## Protein changes in human SK-HEP-1 liver cancer cells grown in 3D versus 2D culture

SK-HEP-1, a liver cancer cell line thought to be of endothelial origin, was grown either as a flat monolayer or in three-dimensional culture, which is meant to mimic tumour architecture. The two conditions were labelled with light and heavy amino acids (SILAC) and whole-cell proteins were compared. Three-dimensional aggregates expose inner cells to lower oxygen and nutrient supply and usually slow proliferation.

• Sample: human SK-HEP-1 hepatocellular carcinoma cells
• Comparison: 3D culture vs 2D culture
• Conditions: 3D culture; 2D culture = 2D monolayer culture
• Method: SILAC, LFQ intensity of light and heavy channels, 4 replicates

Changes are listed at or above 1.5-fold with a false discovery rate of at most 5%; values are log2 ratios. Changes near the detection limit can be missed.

Of 4260 proteins compared, 216 were higher and 77 lower in “3D culture” than in “2D culture”.

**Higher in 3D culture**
• FN1 – Fibronectin [P02751]: +4.8, 4/4 agree
• THBS1 – Thrombospondin-1 [P07996]: +3.6, 4/4 agree
• HSPG2 – Basement membrane-specific heparan sulfate proteoglycan core protein [P98160]: +3.5, 4/4 agree
• NDRG1 – Protein NDRG1 [Q92597]: +3.3, 4/4 agree
• CDH13 – Cadherin-13 [P55290]: +3.2, 4/4 agree
• CD109 – CD109 antigen [Q6YHK3]: +2.7, 4/4 agree
• NMES1 – Normal mucosa of esophagus-specific gene 1 protein [Q9C002]: +2.7, 4/4 agree
• LOXL2 – Lysyl oxidase homolog 2 [Q9Y4K0]: +2.5, 4/4 agree
• THSD4 – Thrombospondin type-1 domain-containing protein 4 [Q6ZMP0]: +2.5, 2/2 agree
• NRP1 – Neuropilin-1 [O14786]: +2.5, 4/4 agree
• TFPI – Tissue factor pathway inhibitor [P10646]: +2.4, 2/2 agree
• CCDC80 – Coiled-coil domain-containing protein 80 [Q76M96]: +2.3, 3/3 agree
• COL4A1 – Collagen alpha-1(IV) chain [P02462]: +2.2, 2/2 agree
• MOXD1 – DBH-like monooxygenase protein 1 [Q6UVY6]: +2.2, 4/4 agree
• TNFAIP2 – Tumor necrosis factor alpha-induced protein 2 [Q03169]: +2.1, 4/4 agree
• PLIN2 – Perilipin-2 [Q99541]: +2.0, 4/4 agree
• AMPD3 – AMP deaminase 3 [Q01432]: +2.0, 2/2 agree
• P4HA2 – Prolyl 4-hydroxylase subunit alpha-2 [O15460]: +2.0, 4/4 agree
• FBN2 – Fibrillin-2 [P35556]: +2.0, 4/4 agree
• SLC2A1 – Solute carrier family 2, facilitated glucose transporter member 1 [P11166]: +2.0, 4/4 agree
• LGALS3BP – Galectin-3-binding protein [Q08380]: +2.0, 4/4 agree
• SEMA3C – Semaphorin-3C [Q99985]: +1.9, 2/2 agree
• SERPINE2 – Glia-derived nexin [P07093]: +1.8, 4/4 agree
• ENO2 – Gamma-enolase [P09104]: +1.7, 4/4 agree
• PXDN – Peroxidasin homolog [Q92626]: +1.7, 4/4 agree
• F11R – Junctional adhesion molecule A [Q9Y624]: +1.7, 4/4 agree
• PLOD2 – Procollagen-lysine,2-oxoglutarate 5-dioxygenase 2 [O00469]: +1.7, 4/4 agree
• SOD2 – Superoxide dismutase [Mn], mitochondrial [P04179]: +1.7, 4/4 agree
• P4HA1 – Prolyl 4-hydroxylase subunit alpha-1 [P13674]: +1.5, 4/4 agree
• AGRN – Agrin [O00468]: +1.5, 2/2 agree
• APP – Amyloid-beta precursor protein [P05067]: +1.5, 4/4 agree
• COL4A2 – Collagen alpha-2(IV) chain [P08572]: +1.5, 3/3 agree
• KYNU – Kynureninase [Q16719]: +1.5, 4/4 agree
• PDK1 – [Pyruvate dehydrogenase (acetyl-transferring)] kinase isozyme 1, mitochondrial [Q15118]: +1.4, 3/3 agree
• APOL2 – Apolipoprotein L2 [Q9BQE5]: +1.4, 4/4 agree
• PGK1 – Phosphoglycerate kinase 1 [P00558]: +1.4, 4/4 agree
• DPYD – Dihydropyrimidine dehydrogenase [NADP(+)] [Q12882]: +1.4, 4/4 agree
• CASP1 – Caspase-1 [P29466]: +1.4, 2/2 agree
• AK4 – Adenylate kinase 4, mitochondrial [P27144]: +1.4, 4/4 agree
• ADAMTS1 – A disintegrin and metalloproteinase with thrombospondin motifs 1 [Q9UHI8]: +1.4, 4/4 agree
• SQLE – Squalene monooxygenase [Q14534]: +1.4, 4/4 agree
• LDHA – L-lactate dehydrogenase A chain [P00338]: +1.4, 4/4 agree
• PTPRF – Receptor-type tyrosine-protein phosphatase F [P10586]: +1.4, 3/3 agree
• ADA – Adenosine deaminase [P00813]: +1.4, 4/4 agree
• AFAP1 – Actin filament-associated protein 1 [Q8N556]: +1.3, 4/4 agree
• PDLIM2 – PDZ and LIM domain protein 2 [Q96JY6]: +1.3, 2/2 agree
• L1CAM – Neural cell adhesion molecule L1 [P32004]: +1.3, 4/4 agree
• APLP2 – Amyloid beta precursor like protein 2 [Q06481]: +1.3, 3/3 agree
• PLEKHA2 – Pleckstrin homology domain-containing family A member 2 [Q9HB19]: +1.3, 2/2 agree
• NMT2 – Glycylpeptide N-tetradecanoyltransferase 2 [O60551]: +1.3, 3/3 agree
• ITGA1 – Integrin alpha-1 [P56199]: +1.3, 3/3 agree
• IGFBP7 – Insulin-like growth factor-binding protein 7 [Q16270]: +1.3, 2/2 agree
• COL6A1 – Collagen alpha-1(VI) chain [P12109]: +1.3, 4/4 agree
• ANTXR1 – Anthrax toxin receptor 1 [Q9H6X2]: +1.3, 2/2 agree
• LAMB3 – Laminin subunit beta-3 [Q13751]: +1.2, 3/3 agree
• GYS1 – Glycogen [starch] synthase, muscle [P13807]: +1.2, 4/4 agree
• CAVIN3 – Caveolae-associated protein 3 [Q969G5]: +1.2, 4/4 agree
• SNX33 – Sorting nexin-33 [Q8WV41]: +1.2, 2/2 agree
• FRMD6 – FERM domain-containing protein 6 [Q96NE9]: +1.2, 4/4 agree
• SPARC – SPARC [P09486]: +1.2, 4/4 agree
• LPCAT2 – Lysophosphatidylcholine acyltransferase 2 [Q7L5N7]: +1.2, 4/4 agree
• LRP1 – Prolow-density lipoprotein receptor-related protein 1 [Q07954]: +1.2, 4/4 agree
• ERO1A – ERO1-like protein alpha [Q96HE7]: +1.2, 4/4 agree
• ITGAV – Integrin alpha-V [P06756]: +1.2, 4/4 agree
• CISD1 – CDGSH iron-sulfur domain-containing protein 1 [Q9NZ45]: +1.2, 4/4 agree
• ITGB4 – Integrin beta-4 [P16144]: +1.1, 4/4 agree
• IL4I1 – L-amino-acid oxidase [Q96RQ9]: +1.1, 3/3 agree
• NOL3 – Nucleolar protein 3 [O60936]: +1.1, 4/4 agree
• CRIP1 – Cysteine-rich protein 1 [P50238]: +1.1, 4/4 agree
• ACO1 – Cytoplasmic aconitate hydratase [P21399]: +1.1, 4/4 agree
• FRMD8 – FERM domain-containing protein 8 [Q9BZ67]: +1.1, 2/2 agree
• SEC14L2 – SEC14-like protein 2 [O76054]: +1.1, 4/4 agree
• LIMCH1 – LIM and calponin homology domains-containing protein 1 [Q9UPQ0]: +1.1, 4/4 agree
• PROS1 – Vitamin K-dependent protein S [P07225]: +1.1, 2/2 agree
• EGLN1 – Egl nine homolog 1 [Q9GZT9]: +1.0, 2/2 agree
• WNT5B – Protein Wnt-5b [Q9H1J7]: +1.0, 2/2 agree
• FTH1 – Ferritin heavy chain [P02794]: +1.0, 4/4 agree
• PLAUR – Urokinase plasminogen activator surface receptor [Q03405]: +1.0, 2/2 agree
• PSMB10 – Proteasome subunit beta type-10 [P40306]: +1.0, 4/4 agree
• SERPINE1 – Plasminogen activator inhibitor 1 [P05121]: +1.0, 4/4 agree
• GSN – Gelsolin [P06396]: +1.0, 4/4 agree
• GALC – Galactocerebrosidase [P54803]: +1.0, 2/2 agree
• LDLR – Low-density lipoprotein receptor [P01130]: +1.0, 3/3 agree
• MTMR14 – Phosphatidylinositol-3,5-bisphosphate 3-phosphatase MTMR14 [Q8NCE2]: +1.0, 2/2 agree
• PLAT – Tissue-type plasminogen activator [P00750]: +1.0, 3/3 agree
• AJUBA – LIM domain-containing protein ajuba [Q96IF1]: +1.0, 3/3 agree
• DEGS1 – Sphingolipid delta(4)-desaturase DES1 [O15121]: +0.9, 4/4 agree
• SORBS2 – Sorbin and SH3 domain-containing protein 2 [O94875]: +0.9, 4/4 agree
• COL6A2 – Collagen alpha-2(VI) chain [P12110]: +0.9, 3/3 agree
• ME3 – NADP-dependent malic enzyme, mitochondrial [Q16798]: +0.9, 2/2 agree
• RTL8C/RTL8A/RTL8B – Retrotransposon Gag-like protein 8C [A6ZKI3]: +0.9, 2/2 agree
• SQOR – Sulfide:quinone oxidoreductase, mitochondrial [Q9Y6N5]: +0.9, 4/4 agree
• SDHC – Succinate dehydrogenase cytochrome b560 subunit, mitochondrial [Q99643]: +0.9, 4/4 agree
• PTPRK – Receptor-type tyrosine-protein phosphatase kappa [Q15262]: +0.9, 2/2 agree
• SERPINB9 – Serpin B9 [P50453]: +0.9, 3/3 agree
• PLAU – Urokinase-type plasminogen activator [P00749]: +0.9, 4/4 agree
• CCN1 – CCN family member 1 [O00622]: +0.9, 4/4 agree
• QSOX1 – Sulfhydryl oxidase 1 [O00391]: +0.9, 2/2 agree
• SDHA – Succinate dehydrogenase [ubiquinone] flavoprotein subunit, mitochondrial [P31040]: +0.9, 4/4 agree
• TYMP – Thymidine phosphorylase [P19971]: +0.9, 4/4 agree
• LRATD2 – Protein LRATD2 [Q96KN1]: +0.8, 3/3 agree
• S100A6 – Protein S100-A6 [P06703]: +0.8, 4/4 agree
• TXNIP – Thioredoxin-interacting protein [Q9H3M7]: +0.8, 4/4 agree
• HYI – Putative hydroxypyruvate isomerase [Q5T013]: +0.8, 2/2 agree
• GBE1 – 1,4-alpha-glucan-branching enzyme [Q04446]: +0.8, 4/4 agree
• HSPA2 – Heat shock-related 70 kDa protein 2 [P54652]: +0.8, 3/3 agree
• SMAD3 – Mothers against decapentaplegic homolog 3 [P84022]: +0.8, 4/4 agree
• GAA – Lysosomal alpha-glucosidase [P10253]: +0.8, 4/4 agree
• GULP1 – PTB domain-containing engulfment adapter protein 1 [Q9UBP9]: +0.8, 2/2 agree
• ECH1 – Delta(3,5)-Delta(2,4)-dienoyl-CoA isomerase, mitochondrial [Q13011]: +0.8, 4/4 agree
• FAM114A1 – Protein NOXP20 [Q8IWE2]: +0.8, 4/4 agree
• NAMPT – Nicotinamide phosphoribosyltransferase [P43490]: +0.8, 4/4 agree
• CDA – Cytidine deaminase [P32320]: +0.8, 4/4 agree
• BPHL – Serine hydrolase BPHL [Q86WA6]: +0.8, 3/3 agree
• CTSH – Pro-cathepsin H [P09668]: +0.8, 2/2 agree
• FAM162A – Protein FAM162A [Q96A26]: +0.8, 4/4 agree
• HSPA12B – Heat shock 70 kDa protein 12B [Q96MM6]: +0.8, 2/2 agree
• PNPLA6 – Patatin-like phospholipase domain-containing protein 6 [Q8IY17]: +0.8, 4/4 agree
• SCAF1 – Splicing factor, arginine/serine-rich 19 [Q9H7N4]: +0.8, 2/2 agree
• TPI1 – Triosephosphate isomerase [P60174]: +0.8, 4/4 agree
• HMGCS1 – Hydroxymethylglutaryl-CoA synthase, cytoplasmic [Q01581]: +0.8, 4/4 agree
• TNS3 – Tensin-3 [Q68CZ2]: +0.8, 4/4 agree
• DDAH2 – Putative hydrolase DDAH2 [O95865]: +0.8, 4/4 agree
• EFHD2 – EF-hand domain-containing protein D2 [Q96C19]: +0.8, 4/4 agree
• GBP1 – Guanylate-binding protein 1 [P32455]: +0.8, 4/4 agree
• MPI – Mannose-6-phosphate isomerase [P34949]: +0.8, 4/4 agree
• LPIN1 – Phosphatidate phosphatase LPIN1 [Q14693]: +0.8, 3/3 agree
• CPQ – Carboxypeptidase Q [Q9Y646]: +0.8, 2/2 agree
• CPTP – Ceramide-1-phosphate transfer protein [Q5TA50]: +0.8, 2/2 agree
• AKR1B1 – Aldo-keto reductase family 1 member B1 [P15121]: +0.8, 4/4 agree
• SH3BGRL – Adapter SH3BGRL [O75368]: +0.7, 4/4 agree
• ALDOA – Fructose-bisphosphate aldolase A [P04075]: +0.7, 4/4 agree
• SUN2 – SUN domain-containing protein 2 [Q9UH99]: +0.7, 4/4 agree
• PFKL – ATP-dependent 6-phosphofructokinase, liver type [P17858]: +0.7, 4/4 agree
• FSCN1 – Fascin [Q16658]: +0.7, 4/4 agree
• GNB4 – Guanine nucleotide-binding protein subunit beta-4 [Q9HAV0]: +0.7, 2/2 agree
• DNTTIP1 – Deoxynucleotidyltransferase terminal-interacting protein 1 [Q9H147]: +0.7, 2/2 agree
• CAVIN1 – Caveolae-associated protein 1 [Q6NZI2]: +0.7, 4/4 agree
• IFITM3/IFITM1/IFITM2 – Interferon-induced transmembrane protein 3 [Q01628]: +0.7, 4/4 agree
• CHMP1B – Charged multivesicular body protein 1b [Q7LBR1]: +0.7, 2/2 agree
• RAMAC – RNA guanine-N7 methyltransferase activating subunit [Q9BTL3]: +0.7, 2/2 agree
• ERAP2 – Endoplasmic reticulum aminopeptidase 2 [Q6P179]: +0.7, 4/4 agree
• SVIL – Supervillin [O95425]: +0.7, 4/4 agree
• NCKIPSD – NCK-interacting protein with SH3 domain [Q9NZQ3]: +0.7, 2/2 agree
• CLMP – CXADR-like membrane protein [Q9H6B4]: +0.7, 2/2 agree
• ARSA – Arylsulfatase A [P15289]: +0.7, 2/2 agree
• S100A10 – Protein S100-A10 [P60903]: +0.7, 4/4 agree
• B2M – Beta-2-microglobulin [P61769]: +0.7, 4/4 agree
• DPCD – Protein DPCD [Q9BVM2]: +0.7, 2/2 agree
• HK2 – Hexokinase-2 [P52789]: +0.7, 4/4 agree
• MAGED1 – Melanoma-associated antigen D1 [Q9Y5V3]: +0.7, 3/3 agree
• PML – Protein PML [P29590]: +0.7, 4/4 agree
• MSMO1 – Methylsterol monooxygenase 1 [Q15800]: +0.7, 4/4 agree
• PSMB9 – Proteasome subunit beta type-9 [P28065]: +0.7, 4/4 agree
• ORMDL3 – ORM1-like protein 3 [Q8N138]: +0.7, 2/2 agree
• PLXNB2 – Plexin-B2 [O15031]: +0.7, 4/4 agree
• EHD2 – EH domain-containing protein 2 [Q9NZN4]: +0.7, 4/4 agree
• MYO18A – Unconventional myosin-XVIIIa [Q92614]: +0.7, 4/4 agree
• GNG5 – Guanine nucleotide-binding protein G(I)/G(S)/G(O) subunit gamma-5 [P63218]: +0.7, 4/4 agree
• PDCD4 – Programmed cell death protein 4 [Q53EL6]: +0.7, 4/4 agree
• KCNAB2 – Voltage-gated potassium channel subunit beta-2 [Q13303]: +0.7, 4/4 agree
• GPI – Glucose-6-phosphate isomerase [P06744]: +0.7, 4/4 agree
• SEC24D – Protein transport protein Sec24D [O94855]: +0.7, 4/4 agree
• ASAP1 – Arf-GAP with SH3 domain, ANK repeat and PH domain-containing protein 1 [Q9ULH1]: +0.7, 4/4 agree
• MAPK7 – Mitogen-activated protein kinase 7 [Q13164]: +0.7, 2/2 agree
• CTHRC1 – Collagen triple helix repeat-containing protein 1 [Q96CG8]: +0.7, 2/2 agree
• CTBS – Di-N-acetylchitobiase [Q01459]: +0.7, 3/3 agree
• ALDOC – Fructose-bisphosphate aldolase C [P09972]: +0.7, 4/4 agree
• ZNF185 – Zinc finger protein 185 [O15231]: +0.7, 4/4 agree
• CAV1 – Caveolin-1 [Q03135]: +0.7, 4/4 agree
• TTC38 – Tetratricopeptide repeat protein 38 [Q5R3I4]: +0.7, 3/3 agree
• PYCARD – Apoptosis-associated speck-like protein containing a CARD [Q9ULZ3]: +0.7, 4/4 agree
• PLCB2 – 1-phosphatidylinositol 4,5-bisphosphate phosphodiesterase beta-2 [Q00722]: +0.7, 2/2 agree
• FADS1 – Acyl-CoA (8-3)-desaturase [O60427]: +0.6, 2/2 agree
• HLA-A – HLA class I histocompatibility antigen, A alpha chain [P04439]: +0.6, 4/4 agree
• OPTN – Optineurin [Q96CV9]: +0.6, 4/4 agree
• NECTIN3 – Nectin-3 [Q9NQS3]: +0.6, 2/2 agree
• LIMD1 – LIM domain-containing protein 1 [Q9UGP4]: +0.6, 3/3 agree
• ACYP1 – Acylphosphatase-1 [P07311]: +0.6, 3/3 agree
• TMEM205 – Transmembrane protein 205 [Q6UW68]: +0.6, 4/4 agree
• SDHB – Succinate dehydrogenase [ubiquinone] iron-sulfur subunit, mitochondrial [P21912]: +0.6, 4/4 agree
• GPX1 – Glutathione peroxidase 1 [P07203]: +0.6, 2/2 agree
• SLC16A3 – Monocarboxylate transporter 4 [O15427]: +0.6, 4/4 agree
• TRIM47 – E3 ubiquitin-protein ligase TRIM47 [Q96LD4]: +0.6, 4/4 agree
• ANXA4 – Annexin A4 [P09525]: +0.6, 4/4 agree
• FADS2 – Acyl-CoA 6-desaturase [O95864]: +0.6, 4/4 agree
• CD82 – CD82 antigen [P27701]: +0.6, 4/4 agree
• HLA-C – HLA class I histocompatibility antigen, C alpha chain [P10321]: +0.6, 4/4 agree
• MACROD1 – ADP-ribose glycohydrolase MACROD1 [Q9BQ69]: +0.6, 4/4 agree
• MGLL – Monoglyceride lipase [Q99685]: +0.6, 4/4 agree
• PCCA – Propionyl-CoA carboxylase alpha chain, mitochondrial [P05165]: +0.6, 2/2 agree
• TBC1D9B – TBC1 domain family member 9B [Q66K14]: +0.6, 4/4 agree
• NAGA – Alpha-N-acetylgalactosaminidase [P17050]: +0.6, 2/2 agree
• JUP – Junction plakoglobin [P14923]: +0.6, 4/4 agree
• ALCAM – CD166 antigen [Q13740]: +0.6, 4/4 agree
• LOX – Protein-lysine 6-oxidase [P28300]: +0.6, 4/4 agree
• DPYSL2 – Dihydropyrimidinase-related protein 2 [Q16555]: +0.6, 4/4 agree
• CD59 – CD59 glycoprotein [P13987]: +0.6, 4/4 agree
• TRIM56 – E3 ubiquitin-protein ligase TRIM56 [Q9BRZ2]: +0.6, 2/2 agree
• ASAP2 – Arf-GAP with SH3 domain, ANK repeat and PH domain-containing protein 2 [O43150]: +0.6, 4/4 agree
• IVNS1ABP – Influenza virus NS1A-binding protein [Q9Y6Y0]: +0.6, 4/4 agree
• GALK2 – N-acetylgalactosamine kinase [Q01415]: +0.6, 3/3 agree
• PSME1 – Proteasome activator complex subunit 1 [Q06323]: +0.6, 4/4 agree
• GUSB – Beta-glucuronidase [P08236]: +0.6, 4/4 agree
• NNMT – Nicotinamide N-methyltransferase [P40261]: +0.6, 4/4 agree
• PCYOX1 – Prenylcysteine oxidase 1 [Q9UHG3]: +0.6, 4/4 agree
• APOE – Apolipoprotein E [P02649]: +0.6, 4/4 agree
• NFKB2 – Nuclear factor NF-kappa-B p100 subunit [Q00653]: +0.6, 4/4 agree
• PLOD1 – Procollagen-lysine,2-oxoglutarate 5-dioxygenase 1 [Q02809]: +0.6, 4/4 agree
• HPS5 – BLOC-2 complex member HPS5 [Q9UPZ3]: +0.6, 2/2 agree
• ITGA4 – Integrin alpha-4 [P13612]: +0.6, 4/4 agree
• CFDP1 – Craniofacial development protein 1 [Q9UEE9]: +0.6, 2/2 agree
• MAP3K20 – Mitogen-activated protein kinase kinase kinase 20 [Q9NYL2]: +0.6, 4/4 agree
• NUFIP2 – FMR1-interacting protein NUFIP2 [Q7Z417]: +0.6, 3/3 agree
• PSMB8 – Proteasome subunit beta type-8 [P28062]: +0.6, 4/4 agree
• MYO1E – Unconventional myosin-Ie [Q12965]: +0.6, 4/4 agree

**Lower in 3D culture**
• DDX28 – Probable ATP-dependent RNA helicase DDX28 [Q9NUL7]: -1.5, 2/2 agree
• ASNS – Asparagine synthetase [glutamine-hydrolyzing] [P08243]: -1.4, 4/4 agree
• KPNA2 – Importin subunit alpha-1 [P52292]: -1.3, 4/4 agree
• TFB2M – Dimethyladenosine transferase 2, mitochondrial [Q9H5Q4]: -1.2, 3/3 agree
• TOP2A – DNA topoisomerase 2-alpha [P11388]: -1.1, 4/4 agree
• MTHFD2 – Bifunctional methylenetetrahydrofolate dehydrogenase/cyclohydrolase, mitochondrial [P13995]: -1.1, 4/4 agree
• CBS – Cystathionine beta-synthase [P35520]: -1.1, 4/4 agree
• SLC1A5 – Neutral amino acid transporter B(0) [Q15758]: -1.0, 4/4 agree
• FAR1 – Fatty acyl-CoA reductase 1 [Q8WVX9]: -1.0, 4/4 agree
• DIAPH3 – Protein diaphanous homolog 3 [Q9NSV4]: -1.0, 2/2 agree
• IQGAP3 – Ras GTPase-activating-like protein IQGAP3 [Q86VI3]: -1.0, 4/4 agree
• ARHGEF2 – Rho guanine nucleotide exchange factor 2 [Q92974]: -0.9, 4/4 agree
• KIF11 – Kinesin-like protein KIF11 [P52732]: -0.9, 3/3 agree
• MKI67 – Proliferation marker protein Ki-67 [P46013]: -0.9, 4/4 agree
• SOAT1 – Sterol O-acyltransferase 1 [P35610]: -0.9, 4/4 agree
• SLC5A6 – Sodium-dependent multivitamin transporter [Q9Y289]: -0.9, 2/2 agree
• SLC38A2 – Sodium-coupled neutral amino acid symporter 2 [Q96QD8]: -0.9, 4/4 agree
• FASTKD2 – FAST kinase domain-containing protein 2, mitochondrial [Q9NYY8]: -0.9, 4/4 agree
• WDR64 – WD repeat-containing protein 64 [B1ANS9]: -0.9, 2/2 agree
• SQSTM1 – Sequestosome-1 [Q13501]: -0.9, 4/4 agree
• MPP1 – 55 kDa erythrocyte membrane protein [Q00013]: -0.8, 2/2 agree
• GYG1 – Glycogenin-1 [P46976]: -0.8, 4/4 agree
• PSPH – Phosphoserine phosphatase [P78330]: -0.8, 4/4 agree
• PCK2 – Phosphoenolpyruvate carboxykinase [GTP], mitochondrial [Q16822]: -0.8, 4/4 agree
• MID1IP1 – Mid1-interacting protein 1 [Q9NPA3]: -0.8, 3/3 agree
• DDX21 – Nucleolar RNA helicase 2 [Q9NR30]: -0.8, 4/4 agree
• TSEN15 – tRNA-splicing endonuclease subunit Sen15 [Q8WW01]: -0.8, 2/2 agree
• GALNT14 – Polypeptide N-acetylgalactosaminyltransferase 14 [Q96FL9]: -0.8, 2/2 agree
• LRRC20 – Leucine-rich repeat-containing protein 20 [Q8TCA0]: -0.8, 3/3 agree
• RIOK1 – Serine/threonine-protein kinase RIO1 [Q9BRS2]: -0.8, 3/3 agree
• TYMS – Thymidylate synthase [P04818]: -0.8, 4/4 agree
• LRWD1 – Leucine-rich repeat and WD repeat-containing protein 1 [Q9UFC0]: -0.8, 2/2 agree
• SPC24 – Kinetochore protein Spc24 [Q8NBT2]: -0.8, 2/2 agree
• DCUN1D5 – DCN1-like protein 5 [Q9BTE7]: -0.7, 4/4 agree
• MPC2 – Mitochondrial pyruvate carrier 2 [O95563]: -0.7, 2/2 agree
• WDHD1 – WD repeat and HMG-box DNA-binding protein 1 [O75717]: -0.7, 2/2 agree
• FCF1 – rRNA-processing protein FCF1 homolog [Q9Y324]: -0.7, 2/2 agree
• DDX56 – Probable ATP-dependent RNA helicase DDX56 [Q9NY93]: -0.7, 4/4 agree
• GINS1 – DNA replication complex GINS protein PSF1 [Q14691]: -0.7, 2/2 agree
• FBXO22 – F-box only protein 22 [Q8NEZ5]: -0.7, 2/2 agree
• SLC39A14 – Metal cation symporter ZIP14 [Q15043]: -0.7, 2/2 agree
• DCAF13 – DDB1- and CUL4-associated factor 13 [Q9NV06]: -0.7, 4/4 agree
• URB1 – Nucleolar pre-ribosomal-associated protein 1 [O60287]: -0.7, 2/2 agree
• RBM19 – Probable RNA-binding protein 19 [Q9Y4C8]: -0.7, 3/3 agree
• TIMM23 – Mitochondrial import inner membrane translocase subunit Tim23 [O14925]: -0.7, 2/2 agree
• STRBP – Spermatid perinuclear RNA-binding protein [Q96SI9]: -0.7, 2/2 agree
• UTP11 – Probable U3 small nucleolar RNA-associated protein 11 [Q9Y3A2]: -0.7, 2/2 agree
• TXNRD1 – Thioredoxin reductase 1, cytoplasmic [Q16881]: -0.7, 4/4 agree
• GCLM – Glutamate--cysteine ligase regulatory subunit [P48507]: -0.7, 4/4 agree
• S1PR1 – Sphingosine 1-phosphate receptor 1 [P21453]: -0.7, 2/2 agree
• SLC7A1 – High affinity cationic amino acid transporter 1 [P30825]: -0.7, 4/4 agree
• ANO10 – Anoctamin-10 [Q9NW15]: -0.6, 4/4 agree
• SLC3A2 – Amino acid transporter heavy chain SLC3A2 [P08195]: -0.6, 4/4 agree
• CLPTM1 – Putative lipid scramblase CLPTM1 [O96005]: -0.6, 4/4 agree
• WDR43 – WD repeat-containing protein 43 [Q15061]: -0.6, 4/4 agree
• GAGE1/GAGE4/GAGE2E/… – G antigen 1 [P0DTW1]: -0.6, 4/4 agree
• EED – Polycomb protein EED [O75530]: -0.6, 2/2 agree
• RPF1 – Ribosome production factor 1 [Q9H9Y2]: -0.6, 4/4 agree
• RRP15 – RRP15-like protein [Q9Y3B9]: -0.6, 4/4 agree
• SUZ12 – Polycomb protein SUZ12 [Q15022]: -0.6, 2/2 agree
• AMDHD2 – N-acetylglucosamine-6-phosphate deacetylase [Q9Y303]: -0.6, 2/2 agree
• TCEA1 – Transcription elongation factor A protein 1 [P23193]: -0.6, 4/4 agree
• DDX10 – Probable ATP-dependent RNA helicase DDX10 [Q13206]: -0.6, 3/3 agree
• EPHA2 – Ephrin type-A receptor 2 [P29317]: -0.6, 4/4 agree
• PHGDH – D-3-phosphoglycerate dehydrogenase [O43175]: -0.6, 4/4 agree
• MAP1LC3B/MAP1LC3B2 – Microtubule-associated protein 1 light chain 3 beta [Q9GZQ8]: -0.6, 4/4 agree
• HGH1 – Protein HGH1 homolog [Q9BTY7]: -0.6, 2/2 agree
• RBCK1 – RanBP-type and C3HC4-type zinc finger-containing protein 1 [Q9BYM8]: -0.6, 4/4 agree
• DHX33 – ATP-dependent RNA helicase DHX33 [Q9H6R0]: -0.6, 2/2 agree
• SRFBP1 – Serum response factor-binding protein 1 [Q8NEF9]: -0.6, 2/2 agree
• TRMT61A – tRNA (adenine(58)-N(1))-methyltransferase catalytic subunit TRMT61A [Q96FX7]: -0.6, 3/3 agree
• GARS1 – Glycine--tRNA ligase [P41250]: -0.6, 4/4 agree
• YARS1 – Tyrosine--tRNA ligase, cytoplasmic [P54577]: -0.6, 4/4 agree
• MARS2 – Methionine--tRNA ligase, mitochondrial [Q96GW9]: -0.6, 2/2 agree
• NCAPG – Condensin complex subunit 3 [Q9BPX3]: -0.6, 4/4 agree
• CLUH – Clustered mitochondria protein homolog [O75153]: -0.6, 4/4 agree
• NOL11 – Nucleolar protein 11 [Q9H8H0]: -0.6, 4/4 agree

Extracellular matrix and basement membrane proteins dominate the increases, led by fibronectin, thrombospondin-1, perlecan (HSPG2) and collagen IV, together with collagen-modifying enzymes LOXL2, P4HA1, P4HA2 and PLOD2. Hypoxia-responsive proteins such as NDRG1, SLC2A1 and ENO2 also rise. Proliferation markers (MKI67, TOP2A, KIF11) and amino acid synthesis and transport proteins (ASNS, PHGDH, PSPH, SLC1A5) decrease modestly.